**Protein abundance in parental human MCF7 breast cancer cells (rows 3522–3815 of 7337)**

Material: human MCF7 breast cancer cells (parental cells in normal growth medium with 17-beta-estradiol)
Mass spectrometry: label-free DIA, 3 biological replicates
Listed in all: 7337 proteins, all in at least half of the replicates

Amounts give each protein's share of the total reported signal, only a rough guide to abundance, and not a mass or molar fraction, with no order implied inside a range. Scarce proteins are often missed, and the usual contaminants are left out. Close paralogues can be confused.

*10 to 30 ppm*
ABI2 [Q9NYB9]; ABR [Q12979]; ABT1 [Q9ULW3]; ADAM9 [Q13443]; AGPAT3 [Q9NRZ7]; ALDH16A1 [Q8IZ83]; AMFR [Q9UKV5]; ANKHD1 [Q8IWZ3]; ANKIB1 [Q9P2G1]; ARFGEF2 [Q9Y6D5]; ARGLU1 [Q9NWB6]; ARHGAP17 [Q68EM7]; ARHGAP35 [Q9NRY4]; ARL14EP [Q8N8R7]; ARNT [P27540]; ARRB1 [P49407]; ARRB2 [P32121]; ARRDC1 [Q8N5I2]; ASDURF [L0R819]; ATP2B1 [P20020]; ATP6V0A2 [Q9Y487]; ATPAF2 [Q8N5M1]; ATXN3 [P54252].
B3GAT3 [O94766]; BLOC1S6 [Q9UL45]; BNIP2 [Q12982]; BOLA3 [Q53S33]; BRCC3 [P46736]; BRD4 [O60885]; BRD8 [Q9H0E9]; BTAF1 [O14981]; C11orf68 [Q9H3H3]; C9orf78 [Q9NZ63]; CAPN7 [Q9Y6W3]; CASP2 [P42575]; CCDC9 [Q9Y3X0]; CDC34 [P49427]; CDC42BPG [Q6DT37]; CDYL2 [Q8N8U2]; CEBPB [P17676]; CENPB [P07199]; CERS6 [Q6ZMG9]; CHDH [Q8NE62]; CHP1 [Q99653]; CIP2A [Q8TCG1]; COG1 [Q8WTW3].
COG8 [Q96MW5]; COQ8A [Q8NI60]; CPD [O75976]; CRYL1 [Q9Y2S2]; CTDP1 [Q9Y5B0]; CTSC [P53634]; CUL4B [Q13620]; CUL5 [Q93034]; CYB5R4 [Q7L1T6]; D2HGDH [Q8N465]; DAXX [Q9UER7]; DBT [P11182]; DCAF11 [Q8TEB1]; DCUN1D5 [Q9BTE7]; DDX19A [Q9NUU7]; DDX31 [Q9H8H2]; DDX51 [Q8N8A6]; DDX55 [Q8NHQ9]; DERA [Q9Y315]; DHRS13 [Q6UX07]; DHX33 [Q9H6R0]; DHX57 [Q6P158]; DIP2B [Q9P265].
DMAP1 [Q9NPF5]; DNM1 [Q05193]; DNTTIP1 [Q9H147]; DUS1L [Q6P1R4]; DUS2 [Q9NX74]; DUS3L [Q96G46]; ECT2 [Q9H8V3]; EHMT1 [Q9H9B1]; ELOF1 [P60002]; ENAH [Q8N8S7]; ERBIN [Q96RT1]; ERCC2 [P18074]; ERCC6L [Q2NKX8]; EXD2 [Q9NVH0]; EXOC3 [O60645]; FAM177A1 [Q8N128]; FAM20B [O75063]; FAM83B [Q5T0W9]; FTO [Q9C0B1]; FUCA2 [Q9BTY2]; GALNT6 [Q8NCL4]; GATC [O43716]; GEMIN4 [P57678].
GGCX [P38435]; GINS4 [Q9BRT9]; GIT1 [Q9Y2X7]; GM2A [P17900]; GNG12 [Q9UBI6]; GNPDA2 [Q8TDQ7]; GOLGA3 [Q08378]; GOPC [Q9HD26]; GPATCH8 [Q9UKJ3]; GPR89A/GPR89B [B7ZAQ6]; GPT2 [Q8TD30]; HECTD3 [Q5T447]; HELZ2 [Q9BYK8]; HEXIM1 [O94992]; HEXIM2 [Q96MH2]; HIBADH [P31937]; HLA-C [P10321]; HMGCL [P35914]; HMGN3 [Q15651]; HS2ST1 [Q7LGA3]; IBA57 [Q5T440]; ING5 [Q8WYH8]; INIP [Q9NRY2].
INTS12 [Q96CB8]; INTS14 [Q96SY0]; INTS6 [Q9UL03]; INTS8 [Q75QN2]; KIF20A [O95235]; KIN [O60870]; KNSTRN [Q9Y448]; LAMTOR2 [Q9Y2Q5]; LRCH1 [Q9Y2L9]; LRRC1 [Q9BTT6]; LYRM4 [Q9HD34]; MAD1L1 [Q9Y6D9]; MAL2 [Q969L2]; MAN1A2 [O60476]; MAN2A1 [Q16706]; MAPT [P10636]; MARK2 [Q7KZI7]; MBLAC2 [Q68D91]; MCRIP1 [C9JLW8]; MED15 [Q96RN5]; MED20 [Q9H944]; MED23 [Q9ULK4]; MED27 [Q6P2C8].
METTL26 [Q96S19]; METTL5 [Q9NRN9]; MGA [Q8IWI9]; MGAT1 [P26572]; MGME1 [Q9BQP7]; MIA3 [Q5JRA6]; MIPEP [Q99797]; MLKL [Q8NB16]; MOB2 [Q70IA6]; MRPL27 [Q9P0M9]; MRPL34 [Q9BQ48]; MRPL57 [Q9BQC6]; MSRB2 [Q9Y3D2]; MT-CO1 [P00395]; MT-ND1 [P03886]; MT-ND4 [P03905]; MTMR6 [Q9Y217]; MTOR [P42345]; MVB12A [Q96EY5]; N4BP3 [O15049]; NCK1 [P16333]; NFATC2IP [Q8NCF5]; NHSL3 [Q9P206].
NOA1 [Q8NC60]; NOM1 [Q5C9Z4]; NT5DC2 [Q9H857]; NUDT8 [Q8WV74]; NUDT9 [Q9BW91]; OCRL [Q01968]; ORC5 [O43913]; OS9 [Q13438]; OSBPL11 [Q9BXB4]; OSBPL2 [Q9H1P3]; PAK1IP1 [Q9NWT1]; PARG [Q86W56]; PARVA [Q9NVD7]; PCCA [P05165]; PDCL [Q13371]; PDE6D [O43924]; PDZD11 [Q5EBL8]; PFKFB2 [O60825]; PHC3 [Q8NDX5]; PIEZO1 [Q92508]; PIP4K2A [P48426]; PLCD3 [Q8N3E9]; PM20D2 [Q8IYS1].
PML [P29590]; POLG [P54098]; POLR2F [P61218]; PON2 [Q15165]; POP4 [O95707]; PPCDC [Q96CD2]; PPIP5K2 [O43314]; PPP3CB [P16298]; PRCC [Q92733]; PREPL [Q4J6C6]; PRKD2 [Q9BZL6]; PRR11 [Q96HE9]; PRUNE1 [Q86TP1]; PTCD1 [O75127]; PTPN6 [P29350]; PUM1 [Q14671]; QKI [Q96PU8]; RAB27B [O00194]; RAB32 [Q13637]; RAB9A [P51151]; RAD18 [Q9NS91]; RAPGEF1 [Q13905]; RBM19 [Q9Y4C8].
REL [Q04864]; RFK [Q969G6]; RGS10 [O43665]; RHPN2 [Q8IUC4]; RIOX2 [Q8IUF8]; RNASET2 [O00584]; RNF113A [O15541]; RNF126 [Q9BV68]; RNF31 [Q96EP0]; RP2 [O75695]; RPL36AL [Q969Q0]; RPS19BP1 [Q86WX3]; RRAS2 [P62070]; RRM2B [Q7LG56]; RSL24D1 [Q9UHA3]; RXRA [P19793]; SCAF11 [Q99590]; SCPEP1 [Q9HB40]; SDHD [O14521]; SEC22A [Q96IW7]; SEL1L [Q9UBV2]; SFXN4 [Q6P4A7]; SIL1 [Q9H173].
SKIC2 [Q15477]; SLAIN2 [Q9P270]; SLC16A1 [P53985]; SLC25A19 [Q9HC21]; SLC27A3 [Q5K4L6]; SLC38A1 [Q9H2H9]; SNX24 [Q9Y343]; SNX8 [Q9Y5X2]; SRPK2 [P78362]; ST14 [Q9Y5Y6]; STK11 [Q15831]; STK4 [Q13043]; STRN4 [Q9NRL3]; STX3 [Q13277]; SURF6 [O75683]; SYNE2 [Q8WXH0]; TACC2 [O95359]; TACC3 [Q9Y6A5]; TAGLN [Q01995]; TAOK1 [Q7L7X3]; TBC1D23 [Q9NUY8]; TBK1 [Q9UHD2]; TDG [Q13569].
TDP1 [Q9NUW8]; TDRKH [Q9Y2W6]; TIMELESS [Q9UNS1]; TIMM22 [Q9Y584]; TIMM9 [Q9Y5J7]; TIMMDC1 [Q9NPL8]; TMED1 [Q13445]; TMEM11 [P17152]; TMF1 [P82094]; TMT1A [Q9H8H3]; TMT1B [Q6UX53]; TMX4 [Q9H1E5]; TOM1 [O60784]; TPMT [P51580]; TRMT61A [Q96FX7]; TSR3 [Q9UJK0]; TTF2 [Q9UNY4]; TTI1 [O43156]; TUBB2A [Q13885]; TXNL4B [Q9NX01]; TYSND1 [Q2T9J0]; UCK1 [Q9HA47]; USP11 [P51784].
USP19 [O94966]; USP22 [Q9UPT9]; USP36 [Q9P275]; USP48 [Q86UV5]; USP8 [P40818]; VIRMA [Q69YN4]; WAPL [Q7Z5K2]; WDFY3 [Q8IZQ1]; YAP1 [P46937]; YY1 [P25490]; ZC3HAV1L [Q96H79]; ZFC3H1 [O60293]; ZFYVE19 [Q96K21]; ZFYVE21 [Q9BQ24]; ZHX2 [Q9Y6X8]; ZMYM3 [Q14202]; ZMYND11 [Q15326]; ZNF687 [Q8N1G0].